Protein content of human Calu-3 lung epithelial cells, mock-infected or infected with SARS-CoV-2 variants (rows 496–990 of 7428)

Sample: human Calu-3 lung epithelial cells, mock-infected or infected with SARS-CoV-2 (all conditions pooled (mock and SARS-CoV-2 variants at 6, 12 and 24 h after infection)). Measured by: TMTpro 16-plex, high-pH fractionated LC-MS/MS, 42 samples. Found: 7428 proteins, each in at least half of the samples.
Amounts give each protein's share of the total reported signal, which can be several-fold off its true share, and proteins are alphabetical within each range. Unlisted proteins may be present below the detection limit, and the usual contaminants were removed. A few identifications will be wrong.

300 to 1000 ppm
gene_name	protein	matched_species
ABCD3	ATP-binding cassette sub-family D member 3	Homo sapiens
ABCE1	ATP-binding cassette sub-family E member 1	Homo sapiens
ACAA2	3-ketoacyl-CoA thiolase, mitochondrial	Homo sapiens
ACAD9	Complex I assembly factor ACAD9, mitochondrial	Homo sapiens
ACOT9	Acyl-coenzyme A thioesterase 9, mitochondrial	Homo sapiens
ACSL4	Long-chain-fatty-acid--CoA ligase 4	Homo sapiens
ACTA1	Actin, alpha skeletal muscle	Homo sapiens
ACTR2	Actin-related protein 2	Homo sapiens
ADH5	Alcohol dehydrogenase class-3	Homo sapiens
ADNP	Activity-dependent neuroprotector homeobox protein	Homo sapiens
ADSL	Adenylosuccinate lyase	Homo sapiens
AGL	Glycogen debranching enzyme	Homo sapiens
AHCTF1	Protein ELYS	Homo sapiens
AHSA1	Activator of 90 kDa heat shock protein ATPase homolog 1	Homo sapiens
AIFM1	Apoptosis-inducing factor 1, mitochondrial	Homo sapiens
AKAP13	A-kinase anchor protein 13	Homo sapiens
AKR1A1	Aldo-keto reductase family 1 member A1	Homo sapiens
ALDH18A1	Delta-1-pyrroline-5-carboxylate synthase	Homo sapiens
ALDH2	Aldehyde dehydrogenase, mitochondrial	Homo sapiens
ANKHD1	Ankyrin repeat and KH domain-containing protein 1	Homo sapiens
ANLN	Anillin	Homo sapiens
ANXA6	Annexin A6	Homo sapiens
AP2B1	AP-2 complex subunit beta	Homo sapiens
AP2M1	AP-2 complex subunit mu	Homo sapiens
APEH	Acylamino-acid-releasing enzyme	Homo sapiens
API5	Apoptosis inhibitor 5	Homo sapiens
ARHGAP18	Rho GTPase-activating protein 18	Homo sapiens
ARHGDIA	Rho GDP-dissociation inhibitor 1	Homo sapiens
ARHGEF1	Rho guanine nucleotide exchange factor 1	Homo sapiens
ASPH	Aspartyl/asparaginyl beta-hydroxylase	Homo sapiens
ATL3	Atlastin-3	Homo sapiens
ATP2C1	Calcium-transporting ATPase type 2C member 1	Homo sapiens
ATP5F1C	ATP synthase F(1) complex subunit gamma, mitochondrial	Homo sapiens
ATP5PB	ATP synthase peripheral stalk subunit b, mitochondrial	Homo sapiens
ATP6V1A	V-type proton ATPase catalytic subunit A	Homo sapiens
ATP6V1C1	V-type proton ATPase subunit C 1	Homo sapiens
ATRX	Transcriptional regulator ATRX	Homo sapiens
ATXN10	Ataxin-10	Homo sapiens
ATXN2L	Ataxin-2-like protein	Homo sapiens
BAG6	Large proline-rich protein BAG6	Homo sapiens
CAB39	Calcium-binding protein 39	Homo sapiens
CAPRIN1	Caprin-1	Homo sapiens
CAPZB	F-actin-capping protein subunit beta	Homo sapiens
CARS1	Cysteine--tRNA ligase, cytoplasmic	Homo sapiens
CAT	Catalase	Homo sapiens
CBR1	Carbonyl reductase [NADPH] 1	Homo sapiens
CCAR1	Cell division cycle and apoptosis regulator protein 1	Homo sapiens
CD44	CD44 antigen	Homo sapiens
CDC37	Hsp90 co-chaperone Cdc37	Homo sapiens
CDC5L	Cell division cycle 5-like protein	Homo sapiens
CDK1	Cyclin-dependent kinase 1	Homo sapiens
CEP170	Centrosomal protein of 170 kDa	Homo sapiens
CLASP1	CLIP-associating protein 1	Homo sapiens
CLIC1	Chloride intracellular channel protein 1	Homo sapiens
CLINT1	Clathrin interactor 1	Homo sapiens
CLIP1	CAP-Gly domain-containing linker protein 1	Homo sapiens
CLMN	Calmin	Homo sapiens
CLUH	Clustered mitochondria protein homolog	Homo sapiens
CNN2	Calponin-2	Homo sapiens
CNN3	Calponin-3	Homo sapiens
COTL1	Coactosin-like protein	Homo sapiens
COX4I1	Cytochrome c oxidase subunit 4 isoform 1, mitochondrial	Homo sapiens
CRYZ	Quinone oxidoreductase	Homo sapiens
CSTF3	Cleavage stimulation factor subunit 3	Homo sapiens
CTPS1	CTP synthase 1	Homo sapiens
CUL3	Cullin-3	Homo sapiens
CYFIP1	Cytoplasmic FMR1-interacting protein 1	Homo sapiens
DBN1	Drebrin	Homo sapiens
DCTN1	Dynactin subunit 1	Homo sapiens
DDAH1	N(G),N(G)-dimethylarginine dimethylaminohydrolase 1	Homo sapiens
DDX24	ATP-dependent RNA helicase DDX24	Homo sapiens
DDX27	Probable ATP-dependent RNA helicase DDX27	Homo sapiens
DDX39B	Spliceosome RNA helicase DDX39B	Homo sapiens
DHX36	ATP-dependent DNA/RNA helicase DHX36	Homo sapiens
DIDO1	Death-inducer obliterator 1	Homo sapiens
DNAJB1	DnaJ homolog subfamily B member 1	Homo sapiens
DNAJC7	DnaJ homolog subfamily C member 7	Homo sapiens
DNM1L	Dynamin-1-like protein	Homo sapiens
DPP3	Dipeptidyl peptidase 3	Homo sapiens
DPYSL2	Dihydropyrimidinase-related protein 2	Homo sapiens
DYNC1LI1	Cytoplasmic dynein 1 light intermediate chain 1	Homo sapiens
ECH1	Delta(3,5)-Delta(2,4)-dienoyl-CoA isomerase, mitochondrial	Homo sapiens
ECHS1	Enoyl-CoA hydratase, mitochondrial	Homo sapiens
ECPAS	Proteasome adapter and scaffold protein ECM29	Homo sapiens
EDC4	Enhancer of mRNA-decapping protein 4	Homo sapiens
EHD1	EH domain-containing protein 1	Homo sapiens
EIF2A	Eukaryotic translation initiation factor 2A	Homo sapiens
EIF2AK2	Interferon-induced, double-stranded RNA-activated protein kinase	Homo sapiens
EIF2S1	Eukaryotic translation initiation factor 2 subunit 1	Homo sapiens
EIF2S3	Eukaryotic translation initiation factor 2 subunit 3	Homo sapiens
EIF3D	Eukaryotic translation initiation factor 3 subunit D	Homo sapiens
EIF3E	Eukaryotic translation initiation factor 3 subunit E	Homo sapiens
EIF3I	Eukaryotic translation initiation factor 3 subunit I	Homo sapiens
EIF4A3	Eukaryotic initiation factor 4A-III	Homo sapiens
EPB41L1	Band 4.1-like protein 1	Homo sapiens
EPS8L2	Epidermal growth factor receptor kinase substrate 8-like protein 2	Homo sapiens
ERBIN	Erbin	Homo sapiens
ETFB	Electron transfer flavoprotein subunit beta	Homo sapiens
FBL	rRNA 2'-O-methyltransferase fibrillarin	Homo sapiens
FDFT1	Squalene synthase	Homo sapiens
G3BP1	Ras GTPase-activating protein-binding protein 1	Homo sapiens
GALNT2	Polypeptide N-acetylgalactosaminyltransferase 2	Homo sapiens
GBP2	Guanylate-binding protein 2	Homo sapiens
GEMIN5	Gem-associated protein 5	Homo sapiens
GLG1	Golgi apparatus protein 1	Homo sapiens
GLRX3	Glutaredoxin-3	Homo sapiens
GOT1	Aspartate aminotransferase, cytoplasmic	Homo sapiens
GRPEL1	GrpE protein homolog 1, mitochondrial	Homo sapiens
GSR	Glutathione reductase, mitochondrial	Homo sapiens
GSS	Glutathione synthetase	Homo sapiens
GSTO1	Glutathione S-transferase omega-1	Homo sapiens
GSTP1	Glutathione S-transferase P	Homo sapiens
GTF3C1	General transcription factor 3C polypeptide 1	Homo sapiens
H1-3	Histone H1.3	Homo sapiens
HARS1	Histidine--tRNA ligase, cytoplasmic	Homo sapiens
HCFC1	Host cell factor 1	Homo sapiens
HERC4	Probable E3 ubiquitin-protein ligase HERC4	Homo sapiens
HEXB	Beta-hexosaminidase subunit beta	Homo sapiens
HKDC1	Hexokinase HKDC1	Homo sapiens
HM13	Signal peptide peptidase	Homo sapiens
HMGB1	High mobility group protein B1	Homo sapiens
HMGCS1	Hydroxymethylglutaryl-CoA synthase, cytoplasmic	Homo sapiens
HMOX2	Heme oxygenase 2	Homo sapiens
HNRNPD	Heterogeneous nuclear ribonucleoprotein D0	Homo sapiens
HNRNPF	Heterogeneous nuclear ribonucleoprotein F	Homo sapiens
HNRNPH1	Heterogeneous nuclear ribonucleoprotein H	Homo sapiens
HSPA4L	Heat shock 70 kDa protein 4L	Homo sapiens
HSPG2	Basement membrane-specific heparan sulfate proteoglycan core protein	Homo sapiens
HTATSF1	17S U2 SnRNP complex component HTATSF1	Homo sapiens
IGF2BP2	Insulin-like growth factor 2 mRNA-binding protein 2	Homo sapiens
IGF2R	Cation-independent mannose-6-phosphate receptor	Homo sapiens
IK	Protein Red	Homo sapiens
IL18	Interleukin-18	Homo sapiens
ILF2	Interleukin enhancer-binding factor 2	Homo sapiens
INF2	Inverted formin-2	Homo sapiens
IPO5	Importin-5	Homo sapiens
IPO9	Importin-9	Homo sapiens
ITGA2	Integrin alpha-2	Homo sapiens
ITGAV	Integrin alpha-V	Homo sapiens
ITGB4	Integrin beta-4	Homo sapiens
KHDRBS1	KH domain-containing, RNA-binding, signal transduction-associated protein 1	Homo sapiens
LAD1	Ladinin-1	Homo sapiens
LAMB3	Laminin subunit beta-3	Homo sapiens
LASP1	LIM and SH3 domain protein 1	Homo sapiens
LETM1	Mitochondrial proton/calcium exchanger protein	Homo sapiens
LIMA1	LIM domain and actin-binding protein 1	Homo sapiens
LMAN1	Protein ERGIC-53	Homo sapiens
LMAN2	Vesicular integral-membrane protein VIP36	Homo sapiens
LMCD1	LIM and cysteine-rich domains protein 1	Homo sapiens
LONP1	Lon protease homolog, mitochondrial	Homo sapiens
LRRC59	Leucine-rich repeat-containing protein 59	Homo sapiens
LUC7L2	Putative RNA-binding protein Luc7-like 2	Homo sapiens
MAGED2	Melanoma-associated antigen D2	Homo sapiens
MAPRE1	Microtubule-associated protein RP/EB family member 1	Homo sapiens
MARCKS	Myristoylated alanine-rich C-kinase substrate	Homo sapiens
MARS1	Methionine--tRNA ligase, cytoplasmic	Homo sapiens
MAT2A	S-adenosylmethionine synthase isoform type-2	Homo sapiens
MCM4	DNA replication licensing factor MCM4	Homo sapiens
MCM5	DNA replication licensing factor MCM5	Homo sapiens
MCM7	DNA replication licensing factor MCM7	Homo sapiens
MIA3	Transport and Golgi organization protein 1 homolog	Homo sapiens
MISP	Mitotic interactor and substrate of PLK1	Homo sapiens
MLEC	Malectin	Homo sapiens
MOGS	Mannosyl-oligosaccharide glucosidase	Homo sapiens
MPRIP	Myosin phosphatase Rho-interacting protein	Homo sapiens
MSH2	DNA mismatch repair protein Msh2	Homo sapiens
MSH6	DNA mismatch repair protein Msh6	Homo sapiens
MTAP	S-methyl-5'-thioadenosine phosphorylase	Homo sapiens
MTDH	Protein LYRIC	Homo sapiens
MTREX	Exosome RNA helicase MTR4	Homo sapiens
MYL6	Myosin light polypeptide 6	Homo sapiens
MYO1D	Unconventional myosin-Id	Homo sapiens
NAPA	Alpha-soluble NSF attachment protein	Homo sapiens
NCAPD2	Condensin complex subunit 1	Homo sapiens
NCEH1	Neutral cholesterol ester hydrolase 1	Homo sapiens
NDUFS1	NADH-ubiquinone oxidoreductase 75 kDa subunit, mitochondrial	Homo sapiens
NHERF1	Na(+)/H(+) exchange regulatory cofactor NHE-RF1	Homo sapiens
NLRP2	NACHT, LRR and PYD domains-containing protein 2	Homo sapiens
NME1	Nucleoside diphosphate kinase A	Homo sapiens
NMI	N-myc-interactor	Homo sapiens
NMT1	Glycylpeptide N-tetradecanoyltransferase 1	Homo sapiens
NOP2	28S rRNA (cytosine(4447)-C(5))-methyltransferase	Homo sapiens
NOP58	Nucleolar protein 58	Homo sapiens
NPLOC4	Nuclear protein localization protein 4 homolog	Homo sapiens
NRDC	Nardilysin	Homo sapiens
NUP133	Nuclear pore complex protein Nup133	Homo sapiens
NUP155	Nuclear pore complex protein Nup155	Homo sapiens
NUP214	Nuclear pore complex protein Nup214	Homo sapiens
OGDH	2-oxoglutarate dehydrogenase complex component E1	Homo sapiens
OSBP	Oxysterol-binding protein 1	Homo sapiens
P4HA1	Prolyl 4-hydroxylase subunit alpha-1	Homo sapiens
PABPC4	Polyadenylate-binding protein 4	Homo sapiens
PAICS	Bifunctional phosphoribosylaminoimidazole carboxylase/phosphoribosylaminoimidazole succinocarboxamide synthetase	Homo sapiens
PAK2	Serine/threonine-protein kinase PAK 2	Homo sapiens
PARK7	Parkinson disease protein 7	Homo sapiens
PARP14	Protein mono-ADP-ribosyltransferase PARP14	Homo sapiens
PDAP1	28 kDa heat- and acid-stable phosphoprotein	Homo sapiens
PDIA6	Protein disulfide-isomerase A6	Homo sapiens
PDS5A	Sister chromatid cohesion protein PDS5 homolog A	Homo sapiens
PDS5B	Sister chromatid cohesion protein PDS5 homolog B	Homo sapiens
PGM2	Phosphopentomutase	Homo sapiens
PHB2	Prohibitin-2	Homo sapiens
PIK3C2A	Phosphatidylinositol 4-phosphate 3-kinase C2 domain-containing subunit alpha	Homo sapiens
PITPNB	Phosphatidylinositol transfer protein beta isoform	Homo sapiens
PITRM1	Presequence protease, mitochondrial	Homo sapiens
PKP2	Plakophilin-2	Homo sapiens
PLAA	Phospholipase A-2-activating protein	Homo sapiens
PLIN3	Perilipin-3	Homo sapiens
PLXNB2	Plexin-B2	Homo sapiens
PNN	Pinin	Homo sapiens
PNP	Purine nucleoside phosphorylase	Homo sapiens
POLR1A	DNA-directed RNA polymerase I subunit RPA1	Homo sapiens
POLR2A	DNA-directed RNA polymerase II subunit RPB1	Homo sapiens
POR	NADPH--cytochrome P450 reductase	Homo sapiens
PPID	Peptidyl-prolyl cis-trans isomerase D	Homo sapiens
PPM1G	Protein phosphatase 1G	Homo sapiens
PPP2R5D	Serine/threonine-protein phosphatase 2A 56 kDa regulatory subunit delta isoform	Homo sapiens
PRDX5	Peroxiredoxin-5, mitochondrial	Homo sapiens
PRPF40A	Pre-mRNA-processing factor 40 homolog A	Homo sapiens
PRRC2A	Protein PRRC2A	Homo sapiens
PSAT1	Phosphoserine aminotransferase	Homo sapiens
PSMA1	Proteasome subunit alpha type-1	Homo sapiens
PSMA3	Proteasome subunit alpha type-3	Homo sapiens
PSMA5	Proteasome subunit alpha type-5	Homo sapiens
PSMA7	Proteasome subunit alpha type-7	Homo sapiens
PSMC4	26S proteasome regulatory subunit 6B	Homo sapiens
PSMD6	26S proteasome non-ATPase regulatory subunit 6	Homo sapiens
PSME1	Proteasome activator complex subunit 1	Homo sapiens
PSME3	Proteasome activator complex subunit 3	Homo sapiens
PTPN1	Tyrosine-protein phosphatase non-receptor type 1	Homo sapiens
PTPN11	Tyrosine-protein phosphatase non-receptor type 11	Homo sapiens
PUM3	Pumilio homolog 3	Homo sapiens
RAB3GAP2	Rab3 GTPase-activating protein non-catalytic subunit	Homo sapiens
RAB7A	Ras-related protein Rab-7a	Homo sapiens
RALY	RNA-binding protein Raly	Homo sapiens
RAN	GTP-binding nuclear protein Ran	Homo sapiens
RBM14	RNA-binding protein 14	Homo sapiens
RDX	Radixin	Homo sapiens
RIGI	Antiviral innate immune response receptor RIG-I	Homo sapiens
RNMT	mRNA cap guanine-N(7) methyltransferase	Homo sapiens
RNPEP	Aminopeptidase B	Homo sapiens
RO60	RNA-binding protein RO60	Homo sapiens
ROCK2	Rho-associated protein kinase 2	Homo sapiens
RPL10	Large ribosomal subunit protein uL16	Homo sapiens
RPL13	Large ribosomal subunit protein eL13	Homo sapiens
RPL13A	Large ribosomal subunit protein uL13	Homo sapiens
RPL23	Large ribosomal subunit protein uL14	Homo sapiens
RPL23A	Large ribosomal subunit protein uL23	Homo sapiens
RPL24	Large ribosomal subunit protein eL24	Homo sapiens
RPL6	Large ribosomal subunit protein eL6	Homo sapiens
RPS11	Small ribosomal subunit protein uS17	Homo sapiens
RPS13	Small ribosomal subunit protein uS15	Homo sapiens
RPS15A	Small ribosomal subunit protein uS8	Homo sapiens
RPS16	Small ribosomal subunit protein uS9	Homo sapiens
RPS18	Small ribosomal subunit protein uS13	Homo sapiens
RPS19	Small ribosomal subunit protein eS19	Homo sapiens
RRP12	RRP12-like protein	Homo sapiens
RSL1D1	Ribosomal L1 domain-containing protein 1	Homo sapiens
RTN4	Reticulon-4	Homo sapiens
RTRAF	RNA transcription, translation and transport factor protein	Homo sapiens
S	Spike glycoprotein	Severe acute respiratory syndrome coronavirus 2
SAMHD1	Deoxynucleoside triphosphate triphosphohydrolase SAMHD1	Homo sapiens
SARG	Specifically androgen-regulated gene protein	Homo sapiens
SART3	Spliceosome associated factor 3, U4/U6 recycling protein	Homo sapiens
SBDS	Ribosome maturation protein SBDS	Homo sapiens
SCRIB	Protein scribble homolog	Homo sapiens
SDHA	Succinate dehydrogenase [ubiquinone] flavoprotein subunit, mitochondrial	Homo sapiens
SEC31A	Protein transport protein Sec31A	Homo sapiens
SEPTIN2	Septin-2	Homo sapiens
SERPINA3	Alpha-1-antichymotrypsin	Homo sapiens
SERPINB2	Plasminogen activator inhibitor 2	Homo sapiens
SERPINB5	Serpin B5	Homo sapiens
SERPINH1	Serpin H1	Homo sapiens
SGPL1	Sphingosine-1-phosphate lyase 1	Homo sapiens
SH3KBP1	SH3 domain-containing kinase-binding protein 1	Homo sapiens
SHMT2	Serine hydroxymethyltransferase, mitochondrial	Homo sapiens
SKIC2	Superkiller complex protein 2	Homo sapiens
SLC25A5	ADP/ATP translocase 2	Homo sapiens
SMARCC2	SWI/SNF complex subunit SMARCC2	Homo sapiens
SMCHD1	Structural maintenance of chromosomes flexible hinge domain-containing protein 1	Homo sapiens
SMG1	Serine/threonine-protein kinase SMG1	Homo sapiens
SMS	Spermine synthase	Homo sapiens
SNRNP70	U1 small nuclear ribonucleoprotein 70 kDa	Homo sapiens
SNX2	Sorting nexin-2	Homo sapiens
SON	Protein SON	Homo sapiens
SQOR	Sulfide:quinone oxidoreductase, mitochondrial	Homo sapiens
SRP68	Signal recognition particle subunit SRP68	Homo sapiens
SRP72	Signal recognition particle subunit SRP72	Homo sapiens
SRPRA	Signal recognition particle receptor subunit alpha	Homo sapiens
SRRM2	Serine/arginine repetitive matrix protein 2	Homo sapiens
SRRT	Serrate RNA effector molecule homolog	Homo sapiens
SSRP1	FACT complex subunit SSRP1	Homo sapiens
STAT3	Signal transducer and activator of transcription 3	Homo sapiens
STMN1	Stathmin	Homo sapiens
STRAP	Serine-threonine kinase receptor-associated protein	Homo sapiens
SUB1	Activated RNA polymerase II transcriptional coactivator p15	Homo sapiens
SUCLA2	Succinate--CoA ligase [ADP-forming] subunit beta, mitochondrial	Homo sapiens
SUGT1	Protein SGT1 homolog	Homo sapiens
SYMPK	Symplekin	Homo sapiens
TGFBI	Transforming growth factor-beta-induced protein ig-h3	Homo sapiens
TJP1	Tight junction protein 1	Homo sapiens
TMED10	Transmembrane emp24 domain-containing protein 10	Homo sapiens
TMOD3	Tropomodulin-3	Homo sapiens
TMPO	Lamina-associated polypeptide 2, isoform alpha	Homo sapiens
TMX3	Protein disulfide-isomerase TMX3	Homo sapiens
TNPO1	Transportin-1	Homo sapiens
TOR1AIP1	Torsin-1A-interacting protein 1	Homo sapiens
TPT1	Translationally-controlled tumor protein	Homo sapiens
TPX2	Targeting protein for Xklp2	Homo sapiens
TRIP12	E3 ubiquitin-protein ligase TRIP12	Homo sapiens
TRMT10C	tRNA methyltransferase 10 homolog C	Homo sapiens
TUBB4B	Tubulin beta-4B chain	Homo sapiens
TXNDC5	Thioredoxin domain-containing protein 5	Homo sapiens
TXNRD1	Thioredoxin reductase 1, cytoplasmic	Homo sapiens
U2SURP	U2 snRNP-associated SURP motif-containing protein	Homo sapiens
UACA	Uveal autoantigen with coiled-coil domains and ankyrin repeats	Homo sapiens
UBA6	Ubiquitin-like modifier-activating enzyme 6	Homo sapiens
UBTF	Nucleolar transcription factor 1	Homo sapiens
UFL1	E3 UFM1-protein ligase 1	Homo sapiens
UGDH	UDP-glucose 6-dehydrogenase	Homo sapiens
UNC45A	Protein unc-45 homolog A	Homo sapiens
USP10	Ubiquitin carboxyl-terminal hydrolase 10	Homo sapiens
USP14	Ubiquitin carboxyl-terminal hydrolase 14	Homo sapiens
UTRN	Utrophin	Homo sapiens
VASP	Vasodilator-stimulated phosphoprotein	Homo sapiens
VDAC2	Non-selective voltage-gated ion channel VDAC2	Homo sapiens
VPS4B	Vacuolar protein sorting-associated protein 4B	Homo sapiens
WDR3	WD repeat-containing protein 3	Homo sapiens
XPNPEP1	Xaa-Pro aminopeptidase 1	Homo sapiens
XPO7	Exportin-7	Homo sapiens
YKT6	Synaptobrevin homolog YKT6	Homo sapiens
YLPM1	YLP motif-containing protein 1	Homo sapiens
ZC3H15	Zinc finger CCCH domain-containing protein 15	Homo sapiens
ZMPSTE24	CAAX prenyl protease 1 homolog	Homo sapiens

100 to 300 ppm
gene	name
AARS2	Alanine--tRNA ligase, mitochondrial
ABCF2	ATP-binding cassette sub-family F member 2
ACAT1	Acetyl-CoA acetyltransferase, mitochondrial
ACTR1A	Alpha-centractin
ADK	Adenosine kinase
ADSS2	Adenylosuccinate synthetase isozyme 2
AGPS	Alkyldihydroxyacetonephosphate synthase, peroxisomal
AIMP1	Aminoacyl tRNA synthase complex-interacting multifunctional protein 1
AIMP2	Aminoacyl tRNA synthase complex-interacting multifunctional protein 2
ANKLE2	Ankyrin repeat and LEM domain-containing protein 2
AP1M2	AP-1 complex subunit mu-2
AP2A2	AP-2 complex subunit alpha-2
ARHGAP29	Rho GTPase-activating protein 29
ASH2L	Set1/Ash2 histone methyltransferase complex subunit ASH2
ASNS	Asparagine synthetase [glutamine-hydrolyzing]
ATAD3A	ATPase family AAA domain-containing protein 3A
BAIAP2	BAR/IMD domain-containing adapter protein 2
BAIAP2L1	BAR/IMD domain-containing adapter protein 2-like 1
C6orf132	Uncharacterized protein C6orf132
CCDC6	Coiled-coil domain-containing protein 6
CDK11B	Cyclin-dependent kinase 11B
CFTR	Cystic fibrosis transmembrane conductance regulator
CHORDC1	Cysteine and histidine-rich domain-containing protein 1
CNP	2',3'-cyclic-nucleotide 3'-phosphodiesterase
COLGALT1	Procollagen galactosyltransferase 1
COMT	Catechol O-methyltransferase
CPNE1	Copine-1
CPSF1	Cleavage and polyadenylation specificity factor subunit 1
CPT2	Carnitine O-palmitoyltransferase 2, mitochondrial
CRYBG1	Beta/gamma crystallin domain-containing protein 1
CTNNB1	Catenin beta-1
CTNNBL1	Beta-catenin-like protein 1
CUL1	Cullin-1
CYRIB	CYFIP-related Rac1 interactor B
DBNL	Drebrin-like protein
DDX23	Probable ATP-dependent RNA helicase DDX23
DDX6	Probable ATP-dependent RNA helicase DDX6
DDX60	Probable ATP-dependent RNA helicase DDX60
DECR1	2,4-dienoyl-CoA reductase [(3E)-enoyl-CoA-producing], mitochondrial
DEK	Protein DEK
DHX38	Pre-mRNA-splicing factor ATP-dependent RNA helicase PRP16
DKC1	H/ACA ribonucleoprotein complex subunit DKC1
DLD	Dihydrolipoyl dehydrogenase, mitochondrial
DOCK5	Dedicator of cytokinesis protein 5
DSTN	Destrin
DYNC1LI2	Cytoplasmic dynein 1 light intermediate chain 2
EEF1B2	Elongation factor 1-beta
EML4	Echinoderm microtubule-associated protein-like 4
ERAP1	Endoplasmic reticulum aminopeptidase 1
ERC1	ELKS/Rab6-interacting/CAST family member 1
ERLIN1	Erlin-1
ERLIN2	Erlin-2
EXOSC10	Exosome complex component 10
FAM120A	Constitutive coactivator of PPAR-gamma-like protein 1
FAM50A	Protein FAM50A
FANCI	Fanconi anemia group I protein
FLOT1	Flotillin-1
FLOT2	Flotillin-2
FNBP1L	Formin-binding protein 1-like
FTSJ3	pre-rRNA 2'-O-ribose RNA methyltransferase FTSJ3
GBF1	Golgi-specific brefeldin A-resistance guanine nucleotide exchange factor 1
GLOD4	Glyoxalase domain-containing protein 4
GPKOW	G-patch domain and KOW motifs-containing protein
H1-5	Histone H1.5
H2AX	Histone H2AX
HELZ2	3'-5' exoribonuclease HELZ2
HMGA1	High mobility group protein HMG-I/HMG-Y
HNRNPAB	Heterogeneous nuclear ribonucleoprotein A/B
HP1BP3	Heterochromatin protein 1-binding protein 3
HPRT1	Hypoxanthine-guanine phosphoribosyltransferase
HSD17B12	Very-long-chain 3-oxoacyl-CoA reductase
HSPB1	Heat shock protein beta-1
IDE	Insulin-degrading enzyme
ILK	Scaffold protein ILK
KDM3B	Lysine-specific demethylase 3B
KIAA1217	Sickle tail protein homolog
KIF11	Kinesin-like protein KIF11
KLC1	Kinesin light chain 1
KYNU	Kynureninase
LAMC1	Laminin subunit gamma-1
LNPEP	Leucyl-cystinyl aminopeptidase
LUC7L3	Luc7-like protein 3
MAN2A1	Alpha-mannosidase 2
MAOB	Amine oxidase [flavin-containing] B
MMUT	Methylmalonyl-CoA mutase, mitochondrial
NAP1L4	Nucleosome assembly protein 1-like 4
NLN	Neurolysin, mitochondrial
NQO1	NAD(P)H dehydrogenase [quinone] 1
NSFL1C	NSFL1 cofactor p47
NUCB1	Nucleobindin-1
NUP210	Nuclear pore membrane glycoprotein 210
PAFAH1B1	Platelet-activating factor acetylhydrolase IB subunit beta
PAPOLA	Poly(A) polymerase alpha
PDHB	Pyruvate dehydrogenase E1 component subunit beta, mitochondrial
PDXDC1	Pyridoxal-dependent decarboxylase domain-containing protein 1
PHB1	Prohibitin 1
PIK3AP1	Phosphoinositide 3-kinase adapter protein 1
PKN2	Serine/threonine-protein kinase N2
PKP3	Plakophilin-3
PLPBP	Pyridoxal phosphate homeostasis protein
PMM2	Phosphomannomutase 2
POLR2B	DNA-directed RNA polymerase II subunit RPB2
PRDX2	Peroxiredoxin-2
PRRC1	Protein PRRC1
PSMA4	Proteasome subunit alpha type-4
PSMB7	Proteasome subunit beta type-7
PSMD14	26S proteasome non-ATPase regulatory subunit 14
PSMD4	26S proteasome non-ATPase regulatory subunit 4
PSME2	Proteasome activator complex subunit 2
PTK2	Focal adhesion kinase 1
PTPN23	Tyrosine-protein phosphatase non-receptor type 23
RAB11FIP1	Rab11 family-interacting protein 1
RAB2A	Ras-related protein Rab-2A
RAB5C	Ras-related protein Rab-5C
RBM12	RNA-binding protein 12
RBM25	RNA-binding protein 25
RCC1	Regulator of chromosome condensation
RCC2	Protein RCC2
RCN1	Reticulocalbin-1
RNF20	E3 ubiquitin-protein ligase BRE1A
RPL21	Large ribosomal subunit protein eL21
RPL34	Large ribosomal subunit protein eL34
RPS6	Small ribosomal subunit protein eS6
RPS8	Small ribosomal subunit protein eS8
RPSA	Small ribosomal subunit protein uS2
S100A11	Protein S100-A11
SART1	U4/U6.U5 tri-snRNP-associated protein 1
SDF4	45 kDa calcium-binding protein
SEC16A	Protein transport protein Sec16A
SEC63	Translocation protein SEC63 homolog
SEPTIN8	Septin-8
SERPINB9	Serpin B9
SF3A3	Splicing factor 3A subunit 3
SLFN5	Schlafen family member 5
SLTM	SAFB-like transcription modulator
SMARCA4	SWI/SNF-related matrix-associated actin-dependent regulator of chromatin subfamily A member 4
SNRPA	U1 small nuclear ribonucleoprotein A
SRSF1	Serine/arginine-rich splicing factor 1
STAG2	Cohesin subunit SA-2
SUPT6H	Transcription elongation factor SPT6
SYAP1	Synapse-associated protein 1
TBCA	Tubulin-specific chaperone A
TFAM	Transcription factor A, mitochondrial
THOC2	THO complex subunit 2
TMED2	Transmembrane emp24 domain-containing protein 2
TMEM43	Transmembrane protein 43
TRIP10	Cdc42-interacting protein 4
TXLNA	Alpha-taxilin
UBAP2L	Ubiquitin-associated protein 2-like
UGT1A6	UDP-glucuronosyltransferase 1A6
UMPS	Uridine 5'-monophosphate synthase
UQCRC1	Cytochrome b-c1 complex subunit 1, mitochondrial
USP15	Ubiquitin carboxyl-terminal hydrolase 15
UTP14A	U3 small nucleolar RNA-associated protein 14 homolog A
VAPB	Vesicle-associated membrane protein-associated protein B/C
VAT1	Synaptic vesicle membrane protein VAT-1 homolog
VDAC3	Non-selective voltage-gated ion channel VDAC3
VILL	Villin-like protein
ZC3HAV1	Zinc finger CCCH-type antiviral protein 1
ZFR	Zinc finger RNA-binding protein
ZNF185	Zinc finger protein 185